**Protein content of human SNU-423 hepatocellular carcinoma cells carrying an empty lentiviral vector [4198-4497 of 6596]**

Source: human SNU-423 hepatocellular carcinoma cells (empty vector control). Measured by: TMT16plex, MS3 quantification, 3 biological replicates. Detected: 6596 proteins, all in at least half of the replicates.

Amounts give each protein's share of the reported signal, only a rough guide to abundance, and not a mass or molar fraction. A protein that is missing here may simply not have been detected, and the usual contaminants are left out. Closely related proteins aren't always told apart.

Vesicle-associated membrane protein 5 (VAMP5): 26 ppm; Kin of IRRE-like protein 1 (KIRREL1): 26 ppm; Glycolipid transfer protein (GLTP): 25 ppm; Serine/threonine-protein phosphatase 6 regulatory ankyrin repeat subunit B (ANKRD44): 25 ppm; Rho GTPase-activating protein 5 (ARHGAP5): 25 ppm; ADP-ribosylation factor-like protein 1 (ARL1): 25 ppm; Sigma non-opioid intracellular receptor 1 (SIGMAR1): 25 ppm; N-acetylglucosamine-6-phosphate deacetylase (AMDHD2): 25 ppm; ATPase family gene 2 protein homolog B (AFG2B): 25 ppm; RAF proto-oncogene serine/threonine-protein kinase (RAF1): 25 ppm; Serine/threonine-protein phosphatase 2A catalytic subunit alpha isoform (PPP2CA): 25 ppm; Unconventional prefoldin RPB5 interactor 1 (URI1): 25 ppm; Caspase activity and apoptosis inhibitor 1 (CAAP1): 25 ppm; Vacuolar ATPase assembly integral membrane protein VMA21 (VMA21): 25 ppm; 2-amino-3-ketobutyrate coenzyme A ligase, mitochondrial (GCAT): 25 ppm; Putative E3 ubiquitin-protein ligase UBR7 (UBR7): 25 ppm; Sorting nexin-15 (SNX15): 25 ppm; Adenylyltransferase and sulfurtransferase MOCS3 (MOCS3): 25 ppm.
Retinol dehydrogenase 14 (RDH14): 25 ppm; DNA (cytosine-5)-methyltransferase 3A (DNMT3A): 25 ppm; Trafficking protein particle complex subunit 4 (TRAPPC4): 25 ppm; Glutamine--fructose-6-phosphate aminotransferase [isomerizing] 2 (GFPT2): 25 ppm; Junctional adhesion molecule A (F11R): 25 ppm; Small VCP/p97-interacting protein (SVIP): 25 ppm; Serine-protein kinase ATM (ATM): 25 ppm; Phospholipid-transporting ATPase IG (ATP11C): 25 ppm; Phosphatidylglycerophosphatase and protein-tyrosine phosphatase 1 (PTPMT1): 25 ppm; Glutaminyl-peptide cyclotransferase-like protein (QPCTL): 25 ppm; N-acetylgalactosamine kinase (GALK2): 25 ppm; Mediator of RNA polymerase II transcription subunit 4 (MED4): 25 ppm; BSD domain-containing protein 1 (BSDC1): 25 ppm; Neutral amino acid transporter A (SLC1A4): 25 ppm; Discoidin, CUB and LCCL domain-containing protein 1 (DCBLD1): 25 ppm; Ubiquitin-fold modifier 1 (UFM1): 25 ppm; Frataxin, mitochondrial (FXN): 25 ppm; Serine/threonine-protein kinase VRK2 (VRK2): 25 ppm.
Transmembrane and ubiquitin-like domain-containing protein 1 (TMUB1): 25 ppm; Coiled-coil domain-containing protein 9B (CCDC9B): 25 ppm; MICOS complex subunit MIC26 (APOO): 25 ppm; F-box only protein 22 (FBXO22): 25 ppm; Deoxycytidylate deaminase (DCTD): 25 ppm; V-type proton ATPase subunit G 1 (ATP6V1G1): 25 ppm; Serologically defined colon cancer antigen 8 (SDCCAG8): 25 ppm; Magnesium transporter MRS2 homolog, mitochondrial (MRS2): 25 ppm; Large ribosomal subunit protein mL50 (MRPL50): 25 ppm; Nuclear autoantigen Sp-100 (SP100): 25 ppm; Multifunctional methyltransferase subunit TRM112-like protein (TRMT112): 25 ppm; Sodium/hydrogen exchanger 6 (SLC9A6): 25 ppm; Glutathione S-transferase theta-2B (GSTT2B): 25 ppm; Diacylglycerol kinase alpha (DGKA): 25 ppm; CGG triplet repeat-binding protein 1 (CGGBP1): 25 ppm; Sigma intracellular receptor 2 (TMEM97): 25 ppm; Epsin-1 (EPN1): 25 ppm; Ubiquitin-like modifier-activating enzyme 7 (UBA7): 25 ppm.
Bromodomain-containing protein 9 (BRD9): 25 ppm; NEDD4-binding protein 2 (N4BP2): 25 ppm; Ephrin-B1 (EFNB1): 25 ppm; Heme oxygenase 1 (HMOX1): 25 ppm; Anaphase-promoting complex subunit 2 (ANAPC2): 25 ppm; Chronophin (PDXP): 25 ppm; GPI-anchor transamidase component PIGU (PIGU): 24 ppm; RNA ligase 1 (RLIG1): 24 ppm; Protein Hook homolog 2 (HOOK2): 24 ppm; Vam6/Vps39-like protein (VPS39): 24 ppm; Armadillo repeat-containing protein 1 (ARMC1): 24 ppm; Sorting nexin-30 (SNX30): 24 ppm; TBC1 domain family member 2A (TBC1D2): 24 ppm; CD9 antigen (CD9): 24 ppm; Folylpolyglutamate synthase, mitochondrial (FPGS): 24 ppm; Ribonuclease P protein subunit p29 (POP4): 24 ppm; Insulin-like growth factor-binding protein 7 (IGFBP7): 24 ppm; Selenoprotein S (SELENOS): 24 ppm.
Platelet-activating factor acetylhydrolase IB subunit alpha2 (PAFAH1B2): 24 ppm; Cyclin-dependent kinase 2-associated protein 1 (CDK2AP1): 24 ppm; Ubiquitin carboxyl-terminal hydrolase 48 (USP48): 24 ppm; YEATS domain-containing protein 4 (YEATS4): 24 ppm; Lysyl oxidase homolog 4 (LOXL4): 24 ppm; Ras GTPase-activating protein 2 (RASA2): 24 ppm; Ragulator complex protein LAMTOR5 (LAMTOR5): 24 ppm; Nuclear receptor-binding factor 2 (NRBF2): 24 ppm; Enoyl-CoA hydratase domain-containing protein 3, mitochondrial (ECHDC3): 24 ppm; BCAS3 microtubule associated cell migration factor (BCAS3): 24 ppm; CTD small phosphatase-like protein 2 (CTDSPL2): 24 ppm; Band 4.1-like protein 1 (EPB41L1): 24 ppm; Dual specificity mitogen-activated protein kinase kinase 7 (MAP2K7): 24 ppm; Tumor protein D53 (TPD52L1): 24 ppm; Cell division cycle-associated 7-like protein (CDCA7L): 24 ppm; Coenzyme Q-binding protein COQ10 homolog B, mitochondrial (COQ10B): 24 ppm; General transcription factor IIE subunit 1 (GTF2E1): 24 ppm; Pregnancy-specific beta-1-glycoprotein 1 (PSG1): 24 ppm.
Large ribosomal subunit protein mL64 (GADD45GIP1): 24 ppm; Caspase-7 (CASP7): 24 ppm; Fibronectin type-III domain-containing protein 3A (FNDC3A): 24 ppm; C-type mannose receptor 2 (MRC2): 24 ppm; Interferon-related developmental regulator 1 (IFRD1): 24 ppm; Inhibin beta E chain (INHBE): 24 ppm; Large ribosomal subunit protein bL17m (MRPL17): 24 ppm; RING finger protein unkempt homolog (UNK): 24 ppm; Gamma-aminobutyric acid receptor-associated protein (GABARAP): 24 ppm; Sodium-dependent phosphate transporter 2 (SLC20A2): 24 ppm; Retinoic acid receptor RXR-beta (RXRB): 24 ppm; Thiol S-methyltransferase TMT1A (TMT1A): 24 ppm; Oxidoreductase NAD-binding domain-containing protein 1 (OXNAD1): 24 ppm; Glutamine-dependent NAD(+) synthetase (NADSYN1): 24 ppm; Small ubiquitin-related modifier 3 (SUMO3): 24 ppm; Haloacid dehalogenase-like hydrolase domain-containing protein 2 (HDHD2): 24 ppm; Acyl-CoA-binding domain-containing protein 5 (ACBD5): 24 ppm; Transmembrane protein 201 (TMEM201): 24 ppm.
Late secretory pathway protein AVL9 homolog (AVL9): 24 ppm; Mitochondrial ubiquitin ligase activator of NFKB 1 (MUL1): 24 ppm; Mitochondrial fission process protein 1 (MTFP1): 24 ppm; Glycine cleavage system H protein, mitochondrial (GCSH): 24 ppm; CD63 antigen (CD63): 24 ppm; DIS3-like exonuclease 2 (DIS3L2): 24 ppm; Protein TANC2 (TANC2): 24 ppm; Oxysterol-binding protein-related protein 1 (OSBPL1A): 24 ppm; Ubiquitin carboxyl-terminal hydrolase 16 (USP16): 24 ppm; E3 ubiquitin-protein ligase MYCBP2 (MYCBP2): 24 ppm; Mitochondrial tRNA-specific 2-thiouridylase 1 (TRMU): 24 ppm; Replication protein A 14 kDa subunit (RPA3): 24 ppm; Sulfiredoxin-1 (SRXN1): 23 ppm; Dolichol-phosphate mannosyltransferase subunit 3 (DPM3): 23 ppm; Ectopic P granules protein 5 homolog (EPG5): 23 ppm; Small ribosomal subunit protein mS40 (MRPS18B): 23 ppm; RAB11-binding protein RELCH (RELCH): 23 ppm; Kelch-like ECH-associated protein 1 (KEAP1): 23 ppm.
Protocadherin gamma-C3 (PCDHGC3): 23 ppm; Palmitoyltransferase ZDHHC5 (ZDHHC5): 23 ppm; Inositol-3-phosphate synthase 1 (ISYNA1): 23 ppm; Transcription initiation factor IIE subunit beta (GTF2E2): 23 ppm; Peroxisomal biogenesis factor 3 (PEX3): 23 ppm; WD repeat domain phosphoinositide-interacting protein 3 (WDR45B): 23 ppm; Conserved oligomeric Golgi complex subunit 5 (COG5): 23 ppm; UDP-N-acetylglucosamine--dolichyl-phosphate N-acetylglucosaminephosphotransferase (DPAGT1): 23 ppm; Esterase OVCA2 (OVCA2): 23 ppm; Intraflagellar transport protein 27 homolog (IFT27): 23 ppm; Cell death regulator Aven (AVEN): 23 ppm; Myotubularin-related protein 9 (MTMR9): 23 ppm; Microtubule-associated protein RP/EB family member 2 (MAPRE2): 23 ppm; NEDD4-like E3 ubiquitin-protein ligase WWP2 (WWP2): 23 ppm; Proton-coupled zinc antiporter SLC30A9, mitochondrial (SLC30A9): 23 ppm; Syntaxin-binding protein 4 (STXBP4): 23 ppm; Methyl-CpG-binding domain protein 3 (MBD3): 23 ppm; Transmembrane protein 70, mitochondrial (TMEM70): 23 ppm.
Sterol 26-hydroxylase, mitochondrial (CYP27A1): 23 ppm; Ubiquitin-conjugating enzyme E2 R2 (UBE2R2): 23 ppm; DnaJ homolog subfamily C member 1 (DNAJC1): 23 ppm; Lipolysis-stimulated lipoprotein receptor (LSR): 23 ppm; AT-rich interactive domain-containing protein 4B (ARID4B): 23 ppm; Cyclic AMP-responsive element-binding protein 1 (CREB1): 23 ppm; WD repeat-containing protein 55 (WDR55): 23 ppm; Beta-centractin (ACTR1B): 23 ppm; F-box only protein 7 (FBXO7): 23 ppm; Ras-related protein Rab-5B (RAB5B): 23 ppm; S1 RNA-binding domain-containing protein 1 (SRBD1): 23 ppm; Homeobox protein cut-like 1 (CUX1): 23 ppm; Tax1-binding protein 3 (TAX1BP3): 23 ppm; Ubiquitin carboxyl-terminal hydrolase 3 (USP3): 23 ppm; Microphthalmia-associated transcription factor (MITF): 23 ppm; Ubiquitin-conjugating enzyme E2 E1 (UBE2E1): 23 ppm; ATP-dependent (S)-NAD(P)H-hydrate dehydratase (NAXD): 23 ppm; Histone-lysine N-methyltransferase EZH2 (EZH2): 23 ppm.
Peroxisomal bifunctional enzyme (EHHADH): 23 ppm; Alpha-(1,6)-fucosyltransferase (FUT8): 23 ppm; CD82 antigen (CD82): 23 ppm; Acyl-CoA dehydrogenase family member 11 (ACAD11): 23 ppm; Proto-oncogene tyrosine-protein kinase Src (SRC): 23 ppm; Serine/threonine-protein phosphatase 2A 55 kDa regulatory subunit B alpha isoform (PPP2R2A): 23 ppm; CAAX prenyl protease 2 (RCE1): 23 ppm; Small ribosomal subunit protein mS26 (MRPS26): 23 ppm; Male-enhanced antigen 1 (MEA1): 23 ppm; Dihydroorotate dehydrogenase (quinone), mitochondrial (DHODH): 23 ppm; Kinesin-associated protein 3 (KIFAP3): 23 ppm; Lon protease homolog 2, peroxisomal (LONP2): 23 ppm; Serpin B8 (SERPINB8): 23 ppm; Poly [ADP-ribose] polymerase 2 (PARP2): 23 ppm; Anaphase-promoting complex subunit CDC26 (CDC26): 23 ppm; Phosphatidylinositol 5-phosphate 4-kinase type-2 beta (PIP4K2B): 23 ppm; Breast cancer anti-estrogen resistance protein 3 (BCAR3): 23 ppm; Unconventional myosin-XIX (MYO19): 22 ppm.
Syndecan-1 (SDC1): 22 ppm; Deoxyhypusine hydroxylase (DOHH): 22 ppm; Ubiquitin carboxyl-terminal hydrolase 4 (USP4): 22 ppm; Protein DPCD (DPCD): 22 ppm; DNA excision repair protein ERCC-5 (ERCC5): 22 ppm; Ribonuclease H1 (RNASEH1): 22 ppm; Serine/threonine-protein phosphatase 4 regulatory subunit 3B (PPP4R3B): 22 ppm; Cytochrome c oxidase subunit 6C (COX6C): 22 ppm; Acetyl-coenzyme A synthetase, cytoplasmic (ACSS2): 22 ppm; Guanylate kinase (GUK1): 22 ppm; Osteoclast-stimulating factor 1 (OSTF1): 22 ppm; Angiomotin-like protein 1 (AMOTL1): 22 ppm; Rho guanine nucleotide exchange factor 16 (ARHGEF16): 22 ppm; DNA/RNA-binding protein KIN17 (KIN): 22 ppm; Valine--tRNA ligase, mitochondrial (VARS2): 22 ppm; Ferroptosis suppressor protein 1 (AIFM2): 22 ppm; 5'-deoxynucleotidase HDDC2 (HDDC2): 22 ppm; Vacuolar protein sorting-associated protein 33B (VPS33B): 22 ppm.
WD repeat-containing protein 62 (WDR62): 22 ppm; Protein jagunal homolog 1 (JAGN1): 22 ppm; THAP domain-containing protein 11 (THAP11): 22 ppm; CREB-binding protein (CREBBP): 22 ppm; Secretory carrier-associated membrane protein 1 (SCAMP1): 22 ppm; Vesicle transport through interaction with t-SNAREs homolog 1A (VTI1A): 22 ppm; Diphosphoinositol polyphosphate phosphohydrolase 1 (NUDT3): 22 ppm; Death domain-associated protein 6 (DAXX): 22 ppm; Protein S100-A10 (S100A10): 22 ppm; High mobility group protein HMG-I/HMG-Y (HMGA1): 22 ppm; Transcription factor E3 (TFE3): 22 ppm; Rho GTPase-activating protein 10 (ARHGAP10): 22 ppm; Methylosome protein WDR77 (WDR77): 22 ppm; Ras-related protein Rap-2c (RAP2C): 22 ppm; Phenylalanine-4-hydroxylase (PAH): 22 ppm; Retinoid-inducible serine carboxypeptidase (SCPEP1): 22 ppm; Calcium-transporting ATPase type 2C member 1 (ATP2C1): 22 ppm; KH homology domain-containing protein 4 (KHDC4): 22 ppm.
Glutathione peroxidase 1 (GPX1): 22 ppm; Polyribonucleotide 5'-hydroxyl-kinase Clp1 (CLP1): 22 ppm; Cytochrome c oxidase copper chaperone (COX17): 22 ppm; F-box only protein 21 (FBXO21): 22 ppm; Protein SCO1 homolog, mitochondrial (SCO1): 22 ppm; GDNF family receptor alpha-1 (GFRA1): 22 ppm; Protein Shroom2 (SHROOM2): 22 ppm; Nucleoside diphosphate phosphatase ENTPD5 (ENTPD5): 22 ppm; Stromal interaction molecule 2 (STIM2): 22 ppm; Pseudouridine-5'-phosphatase (PUDP): 22 ppm; Junctophilin-2 (JPH2): 22 ppm; ADP-ribosylation factor-like protein 8B (ARL8B): 22 ppm; Liprin-alpha-4 (PPFIA4): 22 ppm; Mitochondrial glutathione transporter SLC25A40 (SLC25A40): 21 ppm; Serine/threonine-protein kinase WNK2 (WNK2): 21 ppm; Tetraspanin-13 (TSPAN13): 21 ppm; BLOC-1-related complex subunit 5 (BORCS5): 21 ppm; Serine protease FAM111B (FAM111B): 21 ppm.
Vascular endothelial zinc finger 1 (VEZF1): 21 ppm; Macrophage-capping protein (CAPG): 21 ppm; Histamine N-methyltransferase (HNMT): 21 ppm; Transcription initiation factor TFIID subunit 4 (TAF4): 21 ppm; Zinc finger protein 668 (ZNF668): 21 ppm; Small integral membrane protein 12 (SMIM12): 21 ppm; Guanine nucleotide-binding protein subunit alpha-12 (GNA12): 21 ppm; CXXC motif containing zinc binding protein (CZIB): 21 ppm; Type-1 angiotensin II receptor-associated protein (AGTRAP): 21 ppm; RNA binding motif protein, X-linked-like-1 (RBMXL1): 21 ppm; Tetratricopeptide repeat protein 19, mitochondrial (TTC19): 21 ppm; Tight junction-associated protein 1 (TJAP1): 21 ppm; Vacuolar protein-sorting-associated protein 25 (VPS25): 21 ppm; PDZ and LIM domain protein 2 (PDLIM2): 21 ppm; NAD(P)H oxidoreductase RTN4IP1, mitochondrial (RTN4IP1): 21 ppm; Guanylate-binding protein 2 (GBP2): 21 ppm; Glypican-6 (GPC6): 21 ppm; Vacuolar protein sorting-associated protein 72 homolog (VPS72): 21 ppm.
SURP and G-patch domain-containing protein 1 (SUGP1): 21 ppm; tRNA 2'-phosphotransferase 1 (TRPT1): 21 ppm; Protein TASOR 2 (TASOR2): 21 ppm; Ankyrin repeat and SOCS box protein 9 (ASB9): 21 ppm; 3-ketodihydrosphingosine reductase (KDSR): 21 ppm; Zinc finger protein 316 (ZNF316): 21 ppm; Glycerol-3-phosphate acyltransferase 3 (GPAT3): 21 ppm; Serine/threonine-protein kinase RIO1 (RIOK1): 21 ppm; Caspase-2 (CASP2): 21 ppm; Tetratricopeptide repeat protein 9C (TTC9C): 21 ppm; Protein FAM83G (FAM83G): 21 ppm; Small ribosomal subunit protein uS14m (MRPS14): 21 ppm; Stearoyl-CoA desaturase (SCD): 21 ppm; Probable phospholipid-transporting ATPase IIA (ATP9A): 21 ppm; Probable thioesterase PNKD (PNKD): 21 ppm; Tudor domain-containing protein 7 (TDRD7): 21 ppm; U3 small nucleolar ribonucleoprotein protein IMP3 (IMP3): 21 ppm; Proline-rich protein PRCC (PRCC): 21 ppm.
Probable ATP-dependent RNA helicase DDX4 (DDX4): 21 ppm; C-terminal-binding protein 2 (CTBP2): 21 ppm; ATP-dependent RNA helicase DDX19A (DDX19A): 21 ppm; Iron-responsive element-binding protein 2 (IREB2): 21 ppm; ER lumen protein-retaining receptor 1 (KDELR1): 21 ppm; Transcription initiation factor TFIID subunit 1 (TAF1): 21 ppm; Peroxisomal ATPase PEX6 (PEX6): 21 ppm; Casein kinase I isoform gamma-3 (CSNK1G3): 21 ppm; Tonsoku-like protein (TONSL): 21 ppm; Rho guanine nucleotide exchange factor 40 (ARHGEF40): 21 ppm; 2-methoxy-6-polyprenyl-1,4-benzoquinol methylase, mitochondrial (COQ5): 21 ppm; Protein LSM14 homolog A (LSM14A): 21 ppm; Nonsense-mediated mRNA decay factor SMG9 (SMG9): 21 ppm; Isoaspartyl peptidase/L-asparaginase (ASRGL1): 21 ppm; Myeloid differentiation primary response protein MyD88 (MYD88): 21 ppm; HLA class I histocompatibility antigen, alpha chain F (HLA-F): 21 ppm; Inositol 1,4,5-trisphosphate-gated calcium channel ITPR2 (ITPR2): 21 ppm; Mediator of RNA polymerase II transcription subunit 25 (MED25): 20 ppm.
Cystatin-C (CST3): 20 ppm; NADH dehydrogenase [ubiquinone] 1 beta subcomplex subunit 9 (NDUFB9): 20 ppm; Volume-regulated anion channel subunit LRRC8A (LRRC8A): 20 ppm; Mitochondrial potassium channel ATP-binding subunit (ABCB8): 20 ppm; Gem-associated protein 2 (GEMIN2): 20 ppm; Glucosamine-6-phosphate deaminase 2 (GNPDA2): 20 ppm; Alpha-1,3-mannosyl-glycoprotein 4-beta-N-acetylglucosaminyltransferase B (MGAT4B): 20 ppm; Enoyl-[acyl-carrier-protein] reductase, mitochondrial (MECR): 20 ppm; Ribonuclease 3 (DROSHA): 20 ppm; Copine-8 (CPNE8): 20 ppm; MICAL-like protein 2 (MICALL2): 20 ppm; NADH-ubiquinone oxidoreductase chain 5 (MT-ND5): 20 ppm.